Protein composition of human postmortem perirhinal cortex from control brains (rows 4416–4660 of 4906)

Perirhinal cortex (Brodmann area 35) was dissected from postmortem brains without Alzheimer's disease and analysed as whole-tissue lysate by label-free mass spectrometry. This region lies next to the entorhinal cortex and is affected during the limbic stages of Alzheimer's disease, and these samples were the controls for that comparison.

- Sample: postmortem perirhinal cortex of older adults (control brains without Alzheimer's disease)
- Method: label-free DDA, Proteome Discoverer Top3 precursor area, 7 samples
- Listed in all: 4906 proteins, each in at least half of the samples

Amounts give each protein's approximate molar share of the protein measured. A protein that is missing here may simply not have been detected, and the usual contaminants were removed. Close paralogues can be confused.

4416. FAM234B, Protein FAM234B [A2RU67]  3.9 ppm
4417. TYRO3, Tyrosine-protein kinase receptor TYRO3 [Q06418]  3.9 ppm
4418. PKP2, Plakophilin-2 [Q99959]  3.9 ppm, detected in 5 of 7
4419. TAFA5, Chemokine-like protein TAFA-5 [Q7Z5A7]  3.9 ppm
4420. NXN, Nucleoredoxin [Q6DKJ4]  3.9 ppm
4421. CERS2, Ceramide synthase 2 [Q96G23]  3.9 ppm, detected in 6 of 7
4422. FBLN5, Fibulin-5 [Q9UBX5]  3.9 ppm
4423. EXOC6, Exocyst complex component 6 [Q8TAG9]  3.9 ppm, detected in 6 of 7
4424. PDE4DIP, Myomegalin [Q5VU43]  3.9 ppm
4425. NIBAN1, Protein Niban 1 [Q9BZQ8]  3.8 ppm
4426. SMG6, Telomerase-binding protein EST1A [Q86US8]  3.8 ppm
4427. KIF13A, Kinesin-like protein KIF13A [Q9H1H9]  3.8 ppm
4428. HID1, Protein HID1 [Q8IV36]  3.8 ppm
4429. IPO13, Importin-13 [O94829]  3.8 ppm, detected in 6 of 7
4430. IFIT5, Interferon-induced protein with tetratricopeptide repeats 5 [Q13325]  3.8 ppm
4431. CKM, Creatine kinase M-type [P06732]  3.8 ppm
4432. AP3M1, AP-3 complex subunit mu-1 [Q9Y2T2]  3.8 ppm
4433. FADD, FAS-associated death domain protein [Q13158]  3.8 ppm
4434. PCDH8, Protocadherin-8 [O95206]  3.8 ppm, detected in 6 of 7
4435. ACTL6A, Actin-like protein 6A [O96019]  3.7 ppm
4436. ZNF483, Zinc finger protein 483 [Q8TF39]  3.7 ppm, detected in 6 of 7
4437. PUS1, Pseudouridylate synthase 1 homolog [Q9Y606]  3.7 ppm, detected in 5 of 7
4438. FLRT2, Leucine-rich repeat transmembrane protein FLRT2 [O43155]  3.7 ppm, detected in 6 of 7
4439. SPINT2, Kunitz-type protease inhibitor 2 [O43291]  3.7 ppm
4440. PGM5, Phosphoglucomutase-like protein 5 [Q15124]  3.7 ppm
4441. SDF4, 45 kDa calcium-binding protein [Q9BRK5]  3.7 ppm
4442. MYOF, Myoferlin [Q9NZM1]  3.7 ppm, detected in 5 of 7
4443. ANPEP, Aminopeptidase N [P15144]  3.7 ppm
4444. PTER, N-acetyltaurine hydrolase [Q96BW5]  3.7 ppm, detected in 6 of 7
4445. LMBR1, Limb region 1 protein homolog [Q8WVP7]  3.7 ppm
4446. UNG, Uracil-DNA glycosylase [P13051]  3.7 ppm
4447. MYRIP, Rab effector MyRIP [Q8NFW9]  3.7 ppm, detected in 6 of 7
4448. FBXO45, F-box/SPRY domain-containing protein 1 [P0C2W1]  3.7 ppm
4449. PALM3, Paralemmin-3 [A6NDB9]  3.6 ppm
4450. PRMT2, Protein arginine N-methyltransferase 2 [P55345]  3.6 ppm
4451. PYCARD, Apoptosis-associated speck-like protein containing a CARD [Q9ULZ3]  3.6 ppm
4452. KCNA3, Potassium voltage-gated channel subfamily A member 3 [P22001]  3.6 ppm
4453. CDC42EP2, Cdc42 effector protein 2 [O14613]  3.6 ppm, detected in 6 of 7
4454. GTPBP4, GTP-binding protein 4 [Q9BZE4]  3.6 ppm
4455. TAPBP, Tapasin [O15533]  3.6 ppm
4456. NTMT1, N-terminal Xaa-Pro-Lys N-methyltransferase 1 [Q9BV86]  3.6 ppm
4457. TIAL1, Nucleolysin TIAR [Q01085]  3.6 ppm
4458. UFSP2, Ufm1-specific protease 2 [Q9NUQ7]  3.6 ppm
4459. KNG1, Kininogen-1 [P01042]  3.5 ppm, detected in 6 of 7
4460. UAP1, UDP-N-acetylhexosamine pyrophosphorylase [Q16222]  3.5 ppm
4461. PCOLCE, Procollagen C-endopeptidase enhancer 1 [Q15113]  3.5 ppm
4462. SPOCK2, Testican-2 [Q92563]  3.5 ppm
4463. GSPT1, Eukaryotic peptide chain release factor GTP-binding subunit ERF3A [P15170]  3.5 ppm
4464. KCNA6, Potassium voltage-gated channel subfamily A member 6 [P17658]  3.5 ppm
4465. TRMT10C, tRNA methyltransferase 10 homolog C [Q7L0Y3]  3.5 ppm
4466. COG8, Conserved oligomeric Golgi complex subunit 8 [Q96MW5]  3.5 ppm
4467. RRM1, Ribonucleoside-diphosphate reductase large subunit [P23921]  3.5 ppm, detected in 6 of 7
4468. NADSYN1, Glutamine-dependent NAD(+) synthetase [Q6IA69]  3.5 ppm, detected in 5 of 7
4469. CEMIP2, Cell surface hyaluronidase CEMIP2 [Q9UHN6]  3.5 ppm
4470. ARMC8, Armadillo repeat-containing protein 8 [Q8IUR7]  3.5 ppm
4471. POFUT2, GDP-fucose protein O-fucosyltransferase 2 [Q9Y2G5]  3.4 ppm
4472. CTIF, CBP80/20-dependent translation initiation factor [O43310]  3.4 ppm
4473. RFFL, E3 ubiquitin-protein ligase rififylin [Q8WZ73]  3.4 ppm
4474. SLC12A6, Solute carrier family 12 member 6 [Q9UHW9]  3.4 ppm, detected in 6 of 7
4475. TSPYL4, Testis-specific Y-encoded-like protein 4 [Q9UJ04]  3.4 ppm
4476. MELTF, Melanotransferrin [P08582]  3.4 ppm
4477. OPRD1, Delta-type opioid receptor [P41143]  3.4 ppm
4478. APBB1IP, Amyloid beta A4 precursor protein-binding family B member 1-interacting protein [Q7Z5R6]  3.4 ppm, detected in 6 of 7
4479. CPVL, Probable serine carboxypeptidase CPVL [Q9H3G5]  3.4 ppm
4480. EHHADH, Peroxisomal bifunctional enzyme [Q08426]  3.4 ppm, detected in 6 of 7
4481. TBR1, T-box brain protein 1 [Q16650]  3.4 ppm, detected in 6 of 7
4482. TRAF6, TNF receptor-associated factor 6 [Q9Y4K3]  3.3 ppm
4483. PHYKPL, 5-phosphohydroxy-L-lysine phospho-lyase [Q8IUZ5]  3.3 ppm
4484. SPEG, Striated muscle preferentially expressed protein kinase [Q15772]  3.3 ppm
4485. TSPYL1, Testis-specific Y-encoded-like protein 1 [Q9H0U9]  3.3 ppm
4486. GPC5, Glypican-5 [P78333]  3.3 ppm
4487. FOLR2, Folate receptor beta [P14207]  3.3 ppm, detected in 6 of 7
4488. GOLM2, Protein GOLM2 [Q6P4E1]  3.3 ppm
4489. JPH4, Junctophilin-4 [Q96JJ6]  3.3 ppm, detected in 6 of 7
4490. KCNJ4, Inward rectifier potassium channel 4 [P48050]  3.3 ppm
4491. SPCS3, Signal peptidase complex subunit 3 [P61009]  3.3 ppm
4492. XRCC1, DNA repair protein XRCC1 [P18887]  3.3 ppm
4493. PDE1A, Dual specificity calcium/calmodulin-dependent 3',5'-cyclic nucleotide phosphodiesterase 1A [P54750]  3.3 ppm
4494. COL3A1, Collagen alpha-1(III) chain [P02461]  3.3 ppm, detected in 6 of 7
4495. SYBU, Syntabulin [Q9NX95]  3.3 ppm
4496. TPCN1, Two pore channel protein 1 [Q9ULQ1]  3.3 ppm
4497. ZC3H18, Zinc finger CCCH domain-containing protein 18 [Q86VM9]  3.3 ppm
4498. PAK4, Serine/threonine-protein kinase PAK 4 [O96013]  3.3 ppm
4499. SLC12A4, Solute carrier family 12 member 4 [Q9UP95]  3.3 ppm
4500. MSRA, Mitochondrial peptide methionine sulfoxide reductase [Q9UJ68]  3.3 ppm
4501. MPP3, MAGUK p55 subfamily member 3 [Q13368]  3.3 ppm
4502. KSR2, Kinase suppressor of Ras 2 [Q6VAB6]  3.3 ppm
4503. CNOT4, CCR4-NOT transcription complex subunit 4 [O95628]  3.2 ppm
4504. UBE2L6, Ubiquitin/ISG15-conjugating enzyme E2 L6 [O14933]  3.2 ppm
4505. PTX3, Pentraxin-related protein PTX3 [P26022]  3.2 ppm
4506. CSPG4, Chondroitin sulfate proteoglycan 4 [Q6UVK1]  3.2 ppm
4507. NUP107, Nuclear pore complex protein Nup107 [P57740]  3.2 ppm
4508. FOXRED1, FAD-dependent oxidoreductase domain-containing protein 1 [Q96CU9]  3.2 ppm, detected in 6 of 7
4509. ERBB3, Receptor tyrosine-protein kinase erbB-3 [P21860]  3.2 ppm, detected in 5 of 7
4510. STK25, Serine/threonine-protein kinase 25 [O00506]  3.2 ppm
4511. CPEB2, Cytoplasmic polyadenylation element-binding protein 2 [Q7Z5Q1]  3.2 ppm
4512. BTF3, Transcription factor BTF3 [P20290]  3.2 ppm, detected in 4 of 7
4513. DYNC1I2, Cytoplasmic dynein 1 intermediate chain 2 [Q13409]  3.2 ppm, detected in 6 of 7
4514. CD109, CD109 antigen [Q6YHK3]  3.2 ppm
4515. OPRM1, Mu-type opioid receptor [P35372]  3.2 ppm, detected in 5 of 7
4516. ACAD11, Acyl-CoA dehydrogenase family member 11 [Q709F0]  3.2 ppm
4517. SEPTIN7, Septin-7 [Q16181]  3.2 ppm
4518. TCAF1, TRPM8 channel-associated factor 1 [Q9Y4C2]  3.2 ppm
4519. PDK1, [Pyruvate dehydrogenase (acetyl-transferring)] kinase isozyme 1, mitochondrial [Q15118]  3.2 ppm
4520. RASA4B, Ras GTPase-activating protein 4B [C9J798]  3.2 ppm
4521. CARS1, Cysteine--tRNA ligase, cytoplasmic [P49589]  3.2 ppm
4522. CD5L, CD5 antigen-like [O43866]  3.2 ppm, detected in 4 of 7
4523. IK, Protein Red [Q13123]  3.2 ppm, detected in 6 of 7
4524. SPECC1L, Cytospin-A [Q69YQ0]  3.2 ppm
4525. H6PD, GDH/6PGL endoplasmic bifunctional protein [O95479]  3.2 ppm
4526. SEPHS1, Selenide, water dikinase 1 [P49903]  3.1 ppm
4527. TMEM63A, Mechanosensitive cation channel TMEM63A [O94886]  3.1 ppm
4528. VMA12, Vacuolar ATPase assembly protein VMA12 [Q8N511]  3.1 ppm, detected in 6 of 7
4529. KCNJ6, G protein-activated inward rectifier potassium channel 2 [P48051]  3.1 ppm, detected in 6 of 7
4530. HLA-DRB1, HLA class II histocompatibility antigen, DRB1 beta chain [P01911]  3.1 ppm, detected in 5 of 7
4531. ATP6V0A4, V-type proton ATPase 116 kDa subunit a 4 [Q9HBG4]  3.1 ppm
4532. ITGA2, Integrin alpha-2 [P17301]  3.1 ppm
4533. CSTF2, Cleavage stimulation factor subunit 2 [P33240]  3.1 ppm
4534. SEPHS2, Selenide, water dikinase 2 [Q99611]  3.1 ppm
4535. TNFRSF21, Tumor necrosis factor receptor superfamily member 21 [O75509]  3.1 ppm
4536. MXRA7, Matrix-remodeling-associated protein 7 [P84157]  3.1 ppm, detected in 6 of 7
4537. JAK1, Tyrosine-protein kinase JAK1 [P23458]  3.1 ppm
4538. BST1, ADP-ribosyl cyclase/cyclic ADP-ribose hydrolase 2 [Q10588]  3.1 ppm, detected in 6 of 7
4539. SIPA1, Signal-induced proliferation-associated protein 1 [Q96FS4]  3.1 ppm
4540. LINGO2, Leucine-rich repeat and immunoglobulin-like domain-containing nogo receptor-interacting protein 2 [Q7L985]  3.1 ppm
4541. NUCB2, Nucleobindin-2 [P80303]  3.1 ppm
4542. ACAP3, Arf-GAP with coiled-coil, ANK repeat and PH domain-containing protein 3 [Q96P50]  3 ppm
4543. B3GLCT, Beta-1,3-glucosyltransferase [Q6Y288]  3 ppm
4544. TPH2, Tryptophan 5-hydroxylase 2 [Q8IWU9]  3 ppm, detected in 5 of 7
4545. SYTL5, Synaptotagmin-like protein 5 [Q8TDW5]  3 ppm, detected in 6 of 7
4546. GMPPB, Mannose-1-phosphate guanylyltransferase catalytic subunit beta [Q9Y5P6]  3 ppm
4547. PTBP3, Polypyrimidine tract-binding protein 3 [O95758]  3 ppm, detected in 6 of 7
4548. RCC1, Regulator of chromosome condensation [P18754]  3 ppm, detected in 5 of 7
4549. RASSF2, Ras association domain-containing protein 2 [P50749]  3 ppm
4550. PHKG2, Phosphorylase b kinase gamma catalytic chain, liver/testis isoform [P15735]  3 ppm
4551. PPP1R13B, Apoptosis-stimulating of p53 protein 1 [Q96KQ4]  3 ppm
4552. PDLIM7, PDZ and LIM domain protein 7 [Q9NR12]  2.9 ppm
4553. ZFYVE19, Abscission/NoCut checkpoint regulator [Q96K21]  2.9 ppm, detected in 6 of 7
4554. ABCC4, ATP-binding cassette sub-family C member 4 [O15439]  2.9 ppm, detected in 6 of 7
4555. CRLF3, Cytokine receptor-like factor 3 [Q8IUI8]  2.9 ppm
4556. CSTF2T, Cleavage stimulation factor subunit 2 tau variant [Q9H0L4]  2.9 ppm
4557. ARMCX1, Armadillo repeat-containing X-linked protein 1 [Q9P291]  2.9 ppm
4558. SMCR8, Guanine nucleotide exchange protein SMCR8 [Q8TEV9]  2.9 ppm
4559. ENC1, Ectoderm-neural cortex protein 1 [O14682]  2.9 ppm
4560. CRADD, Death domain-containing protein CRADD [P78560]  2.9 ppm
4561. ANKRD17, Ankyrin repeat domain-containing protein 17 [O75179]  2.9 ppm
4562. SLC18B1, MFS-type transporter SLC18B1 [Q6NT16]  2.9 ppm, detected in 5 of 7
4563. ELFN2, Protein phosphatase 1 regulatory subunit 29 [Q5R3F8]  2.9 ppm
4564. ANKIB1, Ankyrin repeat and IBR domain-containing protein 1 [Q9P2G1]  2.8 ppm
4565. EPHA5, Ephrin type-A receptor 5 [P54756]  2.8 ppm
4566. TTC38, Tetratricopeptide repeat protein 38 [Q5R3I4]  2.8 ppm, detected in 6 of 7
4567. SNX8, Sorting nexin-8 [Q9Y5X2]  2.8 ppm
4568. QPCTL, Glutaminyl-peptide cyclotransferase-like protein [Q9NXS2]  2.8 ppm, detected in 6 of 7
4569. C17orf100, Uncharacterized protein C17orf100 [A8MU93]  2.8 ppm
4570. SDC4, Syndecan-4 [P31431]  2.8 ppm
4571. RPAP3, RNA polymerase II-associated protein 3 [Q9H6T3]  2.8 ppm
4572. KCTD7, BTB/POZ domain-containing protein KCTD7 [Q96MP8]  2.8 ppm
4573. ANKS1B, Ankyrin repeat and sterile alpha motif domain-containing protein 1B [Q7Z6G8]  2.8 ppm
4574. NFKB1, Nuclear factor NF-kappa-B p105 subunit [P19838]  2.8 ppm
4575. ACOX2, Peroxisomal acyl-coenzyme A oxidase 2 [Q99424]  2.8 ppm, detected in 6 of 7
4576. MAVS, Mitochondrial antiviral-signaling protein [Q7Z434]  2.8 ppm
4577. DAPK3, Death-associated protein kinase 3 [O43293]  2.8 ppm
4578. GJC2, Gap junction gamma-2 protein [Q5T442]  2.8 ppm
4579. NUP88, Nuclear pore complex protein Nup88 [Q99567]  2.8 ppm
4580. RNF213, E3 ubiquitin-protein ligase RNF213 [Q63HN8]  2.7 ppm, detected in 6 of 7
4581. TBC1D22A, TBC1 domain family member 22A [Q8WUA7]  2.7 ppm
4582. TSPYL5, Testis-specific Y-encoded-like protein 5 [Q86VY4]  2.7 ppm
4583. POLR1C, DNA-directed RNA polymerases I and III subunit RPAC1 [O15160]  2.7 ppm
4584. AIG1, Androgen-induced gene 1 protein [Q9NVV5]  2.7 ppm
4585. OSBP2, Oxysterol-binding protein 2 [Q969R2]  2.7 ppm
4586. FYTTD1, UAP56-interacting factor [Q96QD9]  2.7 ppm
4587. ANKRD13A, Ankyrin repeat domain-containing protein 13A [Q8IZ07]  2.7 ppm, detected in 6 of 7
4588. CCNYL1, Cyclin-Y-like protein 1 [Q8N7R7]  2.7 ppm
4589. FUNDC2, FUN14 domain-containing protein 2 [Q9BWH2]  2.7 ppm
4590. RASGRP2, RAS guanyl-releasing protein 2 [Q7LDG7]  2.7 ppm
4591. DTNB, Dystrobrevin beta [O60941]  2.7 ppm
4592. TENM1, Teneurin-1 [Q9UKZ4]  2.7 ppm, detected in 6 of 7
4593. SEMA4B, Semaphorin-4B [Q9NPR2]  2.7 ppm
4594. SZRD1, SUZ RNA-binding domain-containing [Q7Z422]  2.6 ppm
4595. SLC27A3, Long-chain fatty acid transport protein 3 [Q5K4L6]  2.6 ppm, detected in 6 of 7
4596. ACSL6, Long-chain-fatty-acid--CoA ligase 6 [Q9UKU0]  2.6 ppm, detected in 6 of 7
4597. PLEK, Pleckstrin [P08567]  2.6 ppm, detected in 6 of 7
4598. MRPS16, Small ribosomal subunit protein bS16m [Q9Y3D3]  2.6 ppm
4599. AKR1C1, Aldo-keto reductase family 1 member C1 [Q04828]  2.6 ppm, detected in 5 of 7
4600. POLDIP2, Polymerase delta-interacting protein 2 [Q9Y2S7]  2.6 ppm
4601. THOC3, THO complex subunit 3 [Q96J01]  2.6 ppm, detected in 6 of 7
4602. AOC3, Amine oxidase [copper-containing] 3 [Q16853]  2.6 ppm, detected in 5 of 7
4603. GLA, Alpha-galactosidase A [P06280]  2.6 ppm
4604. H3C1, Histone H3.1 [P68431]  2.6 ppm, detected in 5 of 7
4605. ADA, Adenosine deaminase [P00813]  2.6 ppm
4606. ITGB5, Integrin beta-5 [P18084]  2.6 ppm
4607. PJA2, E3 ubiquitin-protein ligase Praja-2 [O43164]  2.6 ppm
4608. HS2ST1, Heparan sulfate 2-O-sulfotransferase 1 [Q7LGA3]  2.6 ppm
4609. CRTC3, CREB-regulated transcription coactivator 3 [Q6UUV7]  2.5 ppm
4610. ARHGEF10L, Rho guanine nucleotide exchange factor 10-like protein [Q9HCE6]  2.5 ppm
4611. ARHGAP25, Rho GTPase-activating protein 25 [P42331]  2.5 ppm
4612. GPAT4, Glycerol-3-phosphate acyltransferase 4 [Q86UL3]  2.5 ppm
4613. RRM2B, Ribonucleoside-diphosphate reductase subunit M2 B [Q7LG56]  2.5 ppm, detected in 6 of 7
4614. ASCC1, Activating signal cointegrator 1 complex subunit 1 [Q8N9N2]  2.5 ppm
4615. SCN8A, Sodium channel protein type 8 subunit alpha [Q9UQD0]  2.5 ppm, detected in 6 of 7
4616. ASPHD1, Aspartate beta-hydroxylase domain-containing protein 1 [Q5U4P2]  2.5 ppm, detected in 6 of 7
4617. MPDZ, Multiple PDZ domain protein [O75970]  2.5 ppm
4618. ECE1, Endothelin-converting enzyme 1 [P42892]  2.5 ppm, detected in 6 of 7
4619. LRRTM3, Leucine-rich repeat transmembrane neuronal protein 3 [Q86VH5]  2.5 ppm, detected in 5 of 7
4620. GRM4, Metabotropic glutamate receptor 4 [Q14833]  2.5 ppm
4621. THSD7A, Thrombospondin type-1 domain-containing protein 7A [Q9UPZ6]  2.5 ppm
4622. PHC2, Polyhomeotic-like protein 2 [Q8IXK0]  2.5 ppm
4623. PIK3IP1, Phosphoinositide-3-kinase-interacting protein 1 [Q96FE7]  2.5 ppm, detected in 6 of 7
4624. RGL2, Ral guanine nucleotide dissociation stimulator-like 2 [O15211]  2.5 ppm
4625. JAKMIP2, Janus kinase and microtubule-interacting protein 2 [Q96AA8]  2.5 ppm
4626. PNMA8A, Paraneoplastic antigen-like protein 8A [Q86V59]  2.5 ppm, detected in 6 of 7
4627. APC2, Adenomatous polyposis coli protein 2 [O95996]  2.5 ppm
4628. MOG, Myelin-oligodendrocyte glycoprotein [Q16653]  2.5 ppm
4629. TMEM51, Transmembrane protein 51 [Q9NW97]  2.5 ppm, detected in 6 of 7
4630. EPB42, Protein 4.2 [P16452]  2.4 ppm, detected in 4 of 7
4631. PTPN12, Tyrosine-protein phosphatase non-receptor type 12 [Q05209]  2.4 ppm
4632. SLC25A19, Mitochondrial thiamine pyrophosphate carrier [Q9HC21]  2.4 ppm
4633. PRR18, Proline-rich protein 18 [Q8N4B5]  2.4 ppm
4634. CYP27A1, Sterol 26-hydroxylase, mitochondrial [Q02318]  2.4 ppm, detected in 6 of 7
4635. CRYGD, Gamma-crystallin D [P07320]  2.4 ppm, detected in 6 of 7
4636. CDH6, Cadherin-6 [P55285]  2.4 ppm, detected in 6 of 7
4637. TK2, Thymidine kinase 2, mitochondrial [O00142]  2.4 ppm
4638. ADI1, Acireductone dioxygenase [Q9BV57]  2.4 ppm, detected in 6 of 7
4639. RBM22, Pre-mRNA-splicing factor RBM22 [Q9NW64]  2.4 ppm
4640. SLC4A2, Anion exchange protein 2 [P04920]  2.4 ppm, detected in 5 of 7
4641. COBL, Protein cordon-bleu [O75128]  2.4 ppm
4642. PRPF40A, Pre-mRNA-processing factor 40 homolog A [O75400]  2.4 ppm
4643. SRP19, Signal recognition particle 19 kDa protein [P09132]  2.4 ppm, detected in 6 of 7
4644. PPP4R4, Serine/threonine-protein phosphatase 4 regulatory subunit 4 [Q6NUP7]  2.4 ppm, detected in 6 of 7
4645. ITGAL, Integrin alpha-L [P20701]  2.4 ppm, detected in 4 of 7
4646. RAP1GDS1, Rap1 GTPase-GDP dissociation stimulator 1 [P52306]  2.3 ppm
4647. RAB39A, Ras-related protein Rab-39A [Q14964]  2.3 ppm, detected in 5 of 7
4648. UNC119, Protein unc-119 homolog A [Q13432]  2.3 ppm
4649. PRR7, Proline-rich protein 7 [Q8TB68]  2.3 ppm
4650. CLYBL, Citramalyl-CoA lyase, mitochondrial [Q8N0X4]  2.3 ppm
4651. MRPS2, Small ribosomal subunit protein uS2m [Q9Y399]  2.3 ppm, detected in 5 of 7
4652. PCNT, Pericentrin [O95613]  2.3 ppm
4653. ITGAX, Integrin alpha-X [P20702]  2.3 ppm
4654. LRATD2, Protein LRATD2 [Q96KN1]  2.3 ppm
4655. LAMC3, Laminin subunit gamma-3 [Q9Y6N6]  2.3 ppm, detected in 6 of 7
4656. WBP4, WW domain-binding protein 4 [O75554]  2.3 ppm
4657. SLC35F1, Solute carrier family 35 member F1 [Q5T1Q4]  2.3 ppm
4658. MFAP2, Microfibrillar-associated protein 2 [P55001]  2.3 ppm, detected in 5 of 7
4659. RPS6KA5, Ribosomal protein S6 kinase alpha-5 [O75582]  2.3 ppm
4660. MAP2K5, Dual specificity mitogen-activated protein kinase kinase 5 [Q13163]  2.3 ppm